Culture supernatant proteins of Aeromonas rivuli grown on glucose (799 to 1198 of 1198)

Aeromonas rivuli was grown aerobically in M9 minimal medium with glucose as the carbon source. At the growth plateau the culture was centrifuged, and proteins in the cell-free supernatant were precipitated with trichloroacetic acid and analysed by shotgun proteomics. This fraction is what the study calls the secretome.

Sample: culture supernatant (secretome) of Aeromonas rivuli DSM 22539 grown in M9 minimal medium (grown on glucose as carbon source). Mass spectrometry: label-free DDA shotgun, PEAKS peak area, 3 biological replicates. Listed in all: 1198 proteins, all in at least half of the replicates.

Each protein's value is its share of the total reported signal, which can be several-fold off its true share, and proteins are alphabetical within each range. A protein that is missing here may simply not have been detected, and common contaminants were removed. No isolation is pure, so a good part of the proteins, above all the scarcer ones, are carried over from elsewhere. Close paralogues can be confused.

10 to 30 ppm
gene or accession	protein
rpmI	Large ribosomal subunit protein bL35
WP_005308670.1	transcriptional regulator ArgR
WP_005323752.1	50S ribosomal protein L33
WP_005897690.1	response regulator transcription factor
WP_005901758.1	DeoR/GlpR family transcriptional regulator
WP_005902592.1	dCTP deaminase
WP_005903964.1	ribosome assembly RNA-binding protein YhbY
WP_005904813.1	P-II family nitrogen regulator
WP_042001133.1	Lrp/AsnC family transcriptional regulator
WP_042039497.1	cupin domain-containing protein
WP_042039499.1	high frequency lysogenization protein HflD
WP_042039576.1	OmpA family lipoprotein
WP_042039599.1	bifunctional demethylmenaquinone methyltransferase/2-methoxy-6-polyprenyl-1 4-benzoquinol methylase UbiE
WP_042039601.1	cytosine deaminase
WP_042039604.1	TatD family hydrolase
WP_042039688.1	LacI family DNA-binding transcriptional regulator
WP_042039726.1	N-acetylglucosamine-6-phosphate deacetylase
WP_042039819.1	succinate dehydrogenase flavoprotein subunit
WP_042039862.1	branched-chain amino acid transaminase
WP_042039865.1	threonine ammonia-lyase biosynthetic
WP_042039899.1	glutamine amidotransferase
WP_042039902.1	PfkB family carbohydrate kinase
WP_042039936.1	PepSY domain-containing protein
WP_042039985.1	superoxide dismutase
WP_042039990.1	hypothetical protein
WP_042040046.1	urocanate hydratase
WP_042040147.1	aromatic amino acid ammonia-lyase
WP_042040195.1	glycosyl hydrolase family 18 protein
WP_042040225.1	asparaginase
WP_042040266.1	exodeoxyribonuclease III
WP_042040283.1	DUF1428 domain-containing protein
WP_042040305.1	23S rRNA pseudouridine(2605) synthase RluB
WP_042040320.1	DUF3334 family protein
WP_042040331.1	YfbU family protein
WP_042040372.1	recombination-associated protein RdgC
WP_042040394.1	bifunctional aspartate kinase/homoserine dehydrogenase I
WP_042040620.1	type VI secretion system effector Hcp1
WP_042040647.1	beta-ketoacyl-ACP synthase II
WP_042040695.1	phosphate regulon transcriptional regulator PhoB
WP_042040701.1	formyltetrahydrofolate deformylase
WP_042040756.1	1-deoxy-D-xylulose-5-phosphate reductoisomerase
WP_042040791.1	NADH:ubiquinone reductase (Na(+)-transporting) subunit F
WP_042040846.1	DNA-binding transcriptional regulator KdgR
WP_042040886.1	ATP-dependent zinc protease
WP_042040887.1	GMP reductase
WP_042040905.1	zinc ribbon-containing protein
WP_042040919.1	lipoyl synthase
WP_042040958.1	Obg family GTPase CgtA
WP_042040974.1	ribonuclease E inhibitor RraB
WP_042040992.1	NAD-dependent succinate-semialdehyde dehydrogenase
WP_042041097.1	pantoate--beta-alanine ligase
WP_042041100.1	ABC transporter ATP-binding protein
WP_042041106.1	hypothetical protein
WP_042041116.1	sulfate adenylyltransferase subunit CysN
WP_042041166.1	1 4-alpha-glucan branching protein GlgB
WP_042041175.1	polynucleotide adenylyltransferase PcnB
WP_042041213.1	guanylate kinase
WP_042041302.1	riboflavin synthase
WP_042041311.1	1-deoxy-D-xylulose-5-phosphate synthase
WP_042041312.1	(2E 6E)-farnesyl diphosphate synthase
WP_042041399.1	iron-siderophore ABC transporter substrate-binding protein
WP_042041600.1	YggS family pyridoxal phosphate-dependent enzyme
WP_042041705.1	energy transducer TonB
WP_042041739.1	methylglyoxal synthase
WP_042041805.1	UDP-3-O-acyl-N-acetylglucosamine deacetylase
WP_042041819.1	16S rRNA (cytosine(1402)-N(4))-methyltransferase RsmH
WP_042041921.1	metalloprotease PmbA
WP_042041982.1	ROK family protein
WP_042041984.1	NAD(+) diphosphatase
WP_042042147.1	5-methyltetrahydropteroyltriglutamate--homocysteine S-methyltransferase
WP_042042226.1	pyridoxal phosphate-dependent aminotransferase
WP_042042263.1	inositol-1-monophosphatase
WP_042042345.1	S1-like domain-containing RNA-binding protein
WP_042042354.1	DUF5718 family protein
WP_042042409.1	ribonucleoside-diphosphate reductase subunit alpha
WP_042042436.1	universal stress protein UspE
WP_042042458.1	bifunctional 23S rRNA (guanine(2069)-N(7))-methyltransferase RlmK/23S rRNA (guanine(2445)-N(2))-methyltransferase RlmL
WP_042042646.1	NAD(P)H-dependent glycerol-3-phosphate dehydrogenase
WP_042042677.1	outer membrane protein assembly factor BamD
WP_042042764.1	pantetheine-phosphate adenylyltransferase
WP_042042874.1	YfcL family protein
WP_042042904.1	glycine zipper 2TM domain-containing protein
WP_042042920.1	(d)CMP kinase
WP_042042922.1	HTH-type transcriptional regulator CysB
WP_042043086.1	hypothetical protein
WP_042043111.1	SDR family oxidoreductase
WP_042043124.1	5'-deoxynucleotidase
WP_042043131.1	cytidine deaminase
WP_042043139.1	recombination mediator RecR
WP_042043151.1	hypothetical protein
WP_042043204.1	bifunctional phosphoribosyl-AMP cyclohydrolase/phosphoribosyl-ATP diphosphatase HisIE
WP_042043225.1	adenine phosphoribosyltransferase
WP_042043247.1	fused PTS fructose transporter subunit IIA/HPr protein
WP_042043307.1	extracellular solute-binding protein
WP_042043338.1	flagellar hook-associated protein FlgL
WP_042043367.1	molybdenum cofactor biosynthesis protein B
WP_042043461.1	nucleoid-associated protein YejK
WP_042043468.1	MipA/OmpV family protein
WP_042043488.1	pyruvate formate lyase 1-activating protein
WP_042043539.1	flagellin
WP_042043575.1	DUF2750 domain-containing protein
WP_042043684.1	NADH-quinone oxidoreductase subunit NuoF
WP_042043749.1	Fe-S protein assembly chaperone HscA
WP_042043810.1	oxygen-insensitive NADPH nitroreductase
WP_042043909.1	SsrA-binding protein SmpB
WP_042043927.1	succinyl-diaminopimelate desuccinylase
WP_042043940.1	substrate-binding domain-containing protein
WP_042044017.1	F0F1 ATP synthase subunit B
WP_042044018.1	F0F1 ATP synthase subunit delta
WP_042044114.1	TetR/AcrR family transcriptional regulator
WP_042044211.1	signal recognition particle protein
WP_042044214.1	Rrf2 family transcriptional regulator
WP_042044236.1	alkaline phosphatase family protein
WP_042044386.1	GNAT family N-acetyltransferase
WP_084218212.1	23S rRNA accumulation protein YceD
WP_157013955.1	DUF2282 domain-containing protein
WP_157013990.1	DUF6279 family lipoprotein
WP_198135211.1	hypothetical protein
WP_224430445.1	phosphohistidine phosphatase SixA
WP_224430490.1	bifunctional phosphoribosyl-AMP cyclohydrolase/phosphoribosyl-ATP diphosphatase HisIE
WP_224430517.1	hypothetical protein
WP_224430533.1	peptidylprolyl isomerase
WP_224430537.1	transcription-repair coupling factor
WP_224430553.1	type VI secretion system tip protein VgrG
WP_224430556.1	type VI secretion system membrane subunit TssM
WP_224430638.1	heavy metal-binding domain-containing protein
WP_224430652.1	6-carboxytetrahydropterin synthase
WP_224430745.1	MipA/OmpV family protein
WP_224430803.1	molybdopterin synthase sulfur carrier subunit
WP_224430833.1	extracellular solute-binding protein
WP_224430849.1	nucleotide sugar dehydrogenase
WP_224430868.1	ABC transporter substrate-binding protein
WP_224430882.1	tRNA 2-thiouridine(34) synthase MnmA
WP_224431033.1	UDP-3-O-(3-hydroxymyristoyl)glucosamine N-acyltransferase
WP_224431076.1	hemerythrin domain-containing protein
WP_224431096.1	AAA family ATPase
WP_224431121.1	GMP reductase
WP_224431132.1	PhoH family protein
WP_224431172.1	FtsH protease activity modulator HflK
WP_224431335.1	aspartate/tyrosine/aromatic aminotransferase
WP_224431343.1	DUF4434 domain-containing protein
WP_224431362.1	FMN-binding negative transcriptional regulator
WP_224431404.1	metalloprotease TldD
WP_224431490.1	carbamate kinase
WP_224431518.1	YdiU family protein
WP_224431524.1	hypothetical protein
WP_224431637.1	tRNA uridine-5-carboxymethylaminomethyl(34) synthesis enzyme MnmG
WP_224431638.1	TonB-dependent siderophore receptor
WP_224431660.1	accessory factor UbiK family protein
WP_224431731.1	aldehyde dehydrogenase
WP_224431733.1	CoA-acylating methylmalonate-semialdehyde dehydrogenase
WP_224431795.1	urocanate hydratase
WP_224431812.1	hydroxymethylbilane synthase
WP_224431834.1	aminotransferase class I/II-fold pyridoxal phosphate-dependent enzyme
WP_224431837.1	acyl-CoA thioesterase
WP_224431842.1	collagenase
WP_224431856.1	thiazole synthase
WP_224431885.1	metalloprotease PmbA
WP_224431898.1	cell division protein ZapE
WP_224431923.1	UDP-N-acetylmuramoyl-tripeptide--D-alanyl-D-alanine ligase
WP_224431984.1	3' 5'-cyclic-AMP phosphodiesterase
WP_224431992.1	hypothetical protein
WP_224432011.1	DNA mismatch repair protein MutS
WP_224432022.1	deoxyribose-phosphate aldolase
WP_224432032.1	pyrroline-5-carboxylate reductase
WP_224432074.1	L D-transpeptidase family protein
WP_224432100.1	UbiX family flavin prenyltransferase
WP_224432103.1	pantoate--beta-alanine ligase
WP_224432141.1	short chain dehydrogenase
WP_224432208.1	esterase FrsA
WP_224432263.1	glycosyl hydrolase family 18 protein
WP_224432273.1	sigma-54 dependent transcriptional regulator
WP_224432311.1	dihydropteroate synthase
WP_224432412.1	PTS N N'-diacetylchitobiose transporter subunit IIA
WP_224432458.1	beta-ketoacyl-ACP synthase III
WP_224432506.1	YdcF family protein
WP_224432515.1	DUF1428 domain-containing protein
WP_224432570.1	ROK family transcriptional regulator
WP_224432587.1	ABC transporter substrate-binding protein
WP_224432605.1	isocitrate lyase
WP_224432611.1	hypothetical protein
WP_224432647.1	3-deoxy-7-phosphoheptulonate synthase
WP_224432785.1	fatty acid oxidation complex subunit alpha FadJ
WP_224432810.1	riboflavin synthase subunit alpha
WP_224432836.1	tRNA 2-selenouridine(34) synthase MnmH
WP_224432842.1	iron-sulfur cluster carrier protein ApbC
WP_224432850.1	ribonucleoside-diphosphate reductase subunit alpha
WP_224432909.1	YchF/TatD family DNA exonuclease
WP_224432919.1	diaminopimelate epimerase
WP_224433044.1	amidase
WP_224433058.1	polyamine ABC transporter substrate-binding protein
WP_232301900.1	acetyl-CoA C-acyltransferase FadA
WP_232301914.1	diaminopimelate epimerase

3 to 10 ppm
id	protein
WP_005898862.1	RNA polymerase sigma factor RpoE
WP_005899993.1	preprotein translocase subunit YajC
WP_005905686.1	hypothetical protein
WP_042039494.1	hypothetical protein
WP_042039539.1	NAD-dependent epimerase
WP_042039563.1	nucleotide sugar dehydrogenase
WP_042039613.1	3-isopropylmalate dehydratase small subunit
WP_042039638.1	Pathogenicity locus
WP_042039663.1	isocitrate lyase
WP_042039669.1	phosphoribosylglycinamide formyltransferase
WP_042039675.1	ribonuclease HI
WP_042039779.1	TonB-dependent receptor
WP_042039787.1	tetratricopeptide repeat protein
WP_042039822.1	2-oxoglutarate dehydrogenase E1 component
WP_042039916.1	Sua5/YciO/YrdC/YwlC family protein
WP_042040163.1	16S rRNA (adenine(1518)-N(6)/adenine(1519)-N(6))-dimethyltransferase RsmA
WP_042040207.1	chemotaxis protein
WP_042040324.1	short chain dehydrogenase
WP_042040335.1	acetate kinase
WP_042040353.1	thioredoxin-dependent thiol peroxidase
WP_042040690.1	ROK family protein
WP_042040700.1	3 4-dihydroxy-2-butanone-4-phosphate synthase
WP_042040743.1	PliI family lysozyme inhibitor of I-type lysozyme
WP_042040831.1	peptide chain release factor 1
WP_042040839.1	DUF1338 domain-containing protein
WP_042040927.1	TldD/PmbA family protein
WP_042040941.1	trifunctional transcriptional regulator/proline dehydrogenase/L-glutamate gamma-semialdehyde dehydrogenase
WP_042040960.1	protease modulator HflC
WP_042041000.1	UDP-3-O-(3-hydroxymyristoyl)glucosamine N-acyltransferase
WP_042041102.1	UbiX family flavin prenyltransferase
WP_042041140.1	YhcH/YjgK/YiaL family protein
WP_042041216.1	alpha/beta fold hydrolase
WP_042041258.1	DnaA/Hda family protein
WP_042041295.1	acetate--CoA ligase
WP_042041329.1	tRNA pseudouridine(55) synthase TruB
WP_042041379.1	polyphosphate kinase 2
WP_042041487.1	N-succinylarginine dihydrolase
WP_042041566.1	tol-pal system-associated acyl-CoA thioesterase
WP_042041575.1	SDR family oxidoreductase
WP_042041649.1	hypothetical protein
WP_042041651.1	YjaG family protein
WP_042041718.1	porin OmpA
WP_042041720.1	ABC-type transport auxiliary lipoprotein family protein
WP_042041732.1	late competence development ComFB family protein
WP_042041797.1	dephospho-CoA kinase
WP_042041821.1	division/cell wall cluster transcriptional repressor MraZ
WP_042041893.1	cell division protein ZapE
WP_042041908.1	RNA polymerase factor sigma-54
WP_042041922.1	ribosome-associated protein
WP_042041942.1	beta-phosphoglucomutase family hydrolase
WP_042041980.1	erythrose-4-phosphate dehydrogenase
WP_042041993.1	AsmA family protein
WP_042042000.1	bifunctional [glutamate--ammonia ligase]-adenylyl-L-tyrosine phosphorylase/[glutamate--ammonia-ligase] adenylyltransferase
WP_042042048.1	thiazole synthase
WP_042042064.1	DUF853 family protein
WP_042042160.1	hypothetical protein
WP_042042188.1	NAD(P)/FAD-dependent oxidoreductase
WP_042042280.1	ribose-5-phosphate isomerase RpiA
WP_042042400.1	fatty acid metabolism transcriptional regulator FadR
WP_042042402.1	YeaH/YhbH family protein
WP_042042443.1	cytochrome-c oxidase cbb3-type subunit III
WP_042042524.1	tRNA (uridine(54)-C5)-methyltransferase TrmA
WP_042042630.1	D-aminoacyl-tRNA deacylase
WP_042042637.1	bifunctional 4-hydroxy-2-oxoglutarate aldolase/2-dehydro-3-deoxy-phosphogluconate aldolase
WP_042042653.1	pimeloyl-ACP methyl ester esterase BioH
WP_042042694.1	2-methylcitrate synthase
WP_042042705.1	DHH family phosphoesterase
WP_042042785.1	gamma carbonic anhydrase family protein
WP_042042926.1	acetyl-CoA C-acyltransferase
WP_042042946.1	M20 family metallopeptidase
WP_042043222.1	RNA polymerase-binding protein DksA
WP_042043248.1	1-phosphofructokinase
WP_042043446.1	bifunctional chorismate mutase/prephenate dehydrogenase
WP_042043543.1	flagellar protein FlaG
WP_042043549.1	DUF115 domain-containing protein
WP_042043793.1	hypothetical protein
WP_042043811.1	hypothetical protein
WP_042043862.1	type VI secretion system lipoprotein TssJ
WP_042043957.1	NAD(P)H-flavin reductase
WP_042044007.1	FMN-binding protein MioC
WP_042044012.1	ParB/RepB/Spo0J family partition protein
WP_042044038.1	4-hydroxy-3-polyprenylbenzoate decarboxylase
WP_042044201.1	transcriptional activator NhaR
WP_042044342.1	carbon-nitrogen hydrolase family protein
WP_042044344.1	ribonuclease G
WP_042044395.1	agmatine deiminase family protein
WP_052448253.1	DUF1214 domain-containing protein
WP_084218134.1	efflux RND transporter periplasmic adaptor subunit
WP_224430509.1	chromosome partition protein MukB
WP_224430529.1	exodeoxyribonuclease I
WP_224430559.1	type VI secretion system-associated FHA domain protein TagH
WP_224430620.1	hypothetical protein
WP_224430718.1	cobalamin-binding protein
WP_224430792.1	DUF1214 domain-containing protein
WP_224430794.1	DUF1214 domain-containing protein
WP_224430802.1	molybdopterin synthase catalytic subunit MoaE
WP_224430816.1	Nif3-like dinuclear metal center hexameric protein
WP_224430821.1	exopolyphosphatase
WP_224430894.1	chemotaxis response regulator protein-glutamate methylesterase
WP_224430966.1	patatin-like phospholipase RssA
WP_224430991.1	3 4-dihydroxy-2-butanone-4-phosphate synthase
WP_224431064.1	anhydro-N-acetylmuramic acid kinase
WP_224431086.1	DUF1338 domain-containing protein
WP_224431236.1	succinate dehydrogenase assembly factor 2
WP_224431244.1	hypothetical protein
WP_224431254.1	AsmA family protein
WP_224431324.1	glycerate kinase
WP_224431405.1	carbon-nitrogen hydrolase family protein
WP_224431450.1	agmatine deiminase family protein
WP_224431463.1	pimeloyl-ACP methyl ester esterase BioH
WP_224431477.1	ATP-dependent chaperone ClpB
WP_224431580.1	type VI secretion system effector Hcp1
WP_224431607.1	response regulator transcription factor
WP_224431673.1	alpha/beta fold hydrolase
WP_224431745.1	Sua5/YciO/YrdC/YwlC family protein
WP_224431806.1	type VI secretion system tip protein VgrG
WP_224431844.1	o-succinylbenzoate synthase
WP_224431971.1	ABC-type transport auxiliary lipoprotein family protein
WP_224431978.1	multifunctional CCA addition/repair protein
WP_224432035.1	PilT/PilU family type 4a pilus ATPase
WP_224432048.1	enoyl-CoA hydratase-related protein
WP_224432052.1	cytochrome ubiquinol oxidase subunit I
WP_224432101.1	TetR/AcrR family transcriptional regulator
WP_224432127.1	opacity-associated protein A
WP_224432268.1	chemotaxis protein
WP_224432304.1	ABC transporter ATP-binding protein
WP_224432316.1	tRNA pseudouridine(55) synthase TruB
WP_224432467.1	bifunctional aspartate kinase/homoserine dehydrogenase I
WP_224432484.1	methylisocitrate lyase
WP_224432487.1	DHH family phosphoesterase
WP_224432517.1	DUF3297 family protein
WP_224432545.1	M20 family metallopeptidase
WP_224432602.1	class II glutamine amidotransferase
WP_224432681.1	tRNA guanosine(34) transglycosylase Tgt
WP_224432691.1	aminopeptidase PepB
WP_224433043.1	bifunctional [glutamate--ammonia ligase]-adenylyl-L-tyrosine phosphorylase/[glutamate--ammonia-ligase] adenylyltransferase

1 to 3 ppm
id	protein
WP_005894642.1	23S rRNA (pseudouridine(1915)-N(3))-methyltransferase RlmH
WP_042039673.1	DUF3369 domain-containing protein
WP_042039860.1	acetolactate synthase 2 catalytic subunit
WP_042039962.1	SDR family oxidoreductase
WP_042040165.1	4-hydroxythreonine-4-phosphate dehydrogenase PdxA
WP_042041118.1	siroheme synthase CysG
WP_042041353.1	ketoacyl-ACP synthase III
WP_042041579.1	enoyl-CoA hydratase-related protein
WP_042041590.1	chemotaxis protein CheX
WP_042041810.1	UDP-N-acetylmuramoyl-L-alanine--D-glutamate ligase
WP_042041892.1	ubiquinol-cytochrome c reductase iron-sulfur subunit
WP_042041941.1	SGNH/GDSL hydrolase family protein
WP_042042143.1	D-amino acid dehydrogenase
WP_042042224.1	D-alanyl-D-alanine carboxypeptidase/D-alanyl-D-alanine-endopeptidase
WP_042042248.1	UPF0149 family protein
WP_042042260.1	glutathione S-transferase family protein
WP_042042633.1	bifunctional GNAT family N-acetyltransferase/hotdog fold thioesterase
WP_042042906.1	ATP-dependent Clp protease ATP-binding subunit ClpA
WP_042042912.1	cob(I)yrinic acid a c-diamide adenosyltransferase
WP_042042947.1	hypothetical protein
WP_042042970.1	
WP_042043100.1	DUF3164 family protein
WP_042043130.1	peptidylprolyl isomerase
WP_042043368.1	cyclic pyranopterin monophosphate synthase MoaC
WP_042043460.1	DUF3413 domain-containing protein
WP_042043560.1	UDP-N-acetylglucosamine 4 6-dehydratase (inverting)
WP_042043783.1	tRNA pseudouridine(38-40) synthase TruA
WP_042043848.1	type VI secretion system ImpA family N-terminal domain-containing protein
WP_042043951.1	ATP-binding cassette domain-containing protein
WP_198135320.1	MSHA biogenesis protein MshK
WP_224430704.1	2-isopropylmalate synthase
WP_224430720.1	UDP-N-acetylglucosamine 4 6-dehydratase (inverting)
WP_224430750.1	DUF3413 domain-containing protein
WP_224430760.1	VOC family protein
WP_224430795.1	arylsulfatase
WP_224431348.1	N-acetylglucosamine-binding protein GbpA
WP_224431361.1	GNAT family N-acetyltransferase
WP_224431711.1	SDR family oxidoreductase
WP_224431753.1	SDR family oxidoreductase
WP_224431793.1	imidazolonepropionase
WP_224431809.1	heme biosynthesis protein HemY
WP_224431821.1	sugar-phosphatase
WP_224431922.1	UDP-N-acetylmuramoyl-L-alanyl-D-glutamate--2 6-diaminopimelate ligase
WP_224431924.1	UDP-N-acetylmuramoyl-L-alanine--D-glutamate ligase
WP_224432019.1	23S rRNA (uracil(1939)-C(5))-methyltransferase RlmD
WP_224432026.1	DUF3300 domain-containing protein
WP_224432086.1	siroheme synthase CysG
WP_224432322.1	cysteine desulfurase-like protein
WP_224432328.1	ketoacyl-ACP synthase III
WP_224432600.1	DUF3369 domain-containing protein
WP_224432612.1	homocysteine S-methyltransferase family protein
WP_224432695.1	DUF4115 domain-containing protein
WP_224432705.1	4-phosphoerythronate dehydrogenase
WP_224432864.1	ribose ABC transporter substrate-binding protein RbsB
WP_224432949.1	4-hydroxythreonine-4-phosphate dehydrogenase PdxA
WP_224433005.1	hypothetical protein
WP_232301994.1	Fe/S-dependent 2-methylisocitrate dehydratase AcnD
WP_232302089.1	N-acetylglucosamine-binding protein GbpA

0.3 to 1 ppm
gene or accession	name
WP_042040040.1	type VI secretion system tip protein VgrG
WP_042040585.1	TolC family protein
WP_042041408.1	siderophore amonabactin TonB-dependent receptor
WP_042041619.1	thymidine phosphorylase
WP_042041985.1	TIGR04211 family SH3 domain-containing protein
WP_224431250.1	TIGR04211 family SH3 domain-containing protein
WP_224431827.1	methionine synthase
WP_224432023.1	thymidine phosphorylase
WP_224432246.1	LPS assembly protein LptD
WP_224432358.1	siderophore amonabactin TonB-dependent receptor
WP_224432661.1	LemA family protein
WP_224432778.1	sigma-70 family RNA polymerase sigma factor
WP_224433023.1	efflux RND transporter periplasmic adaptor subunit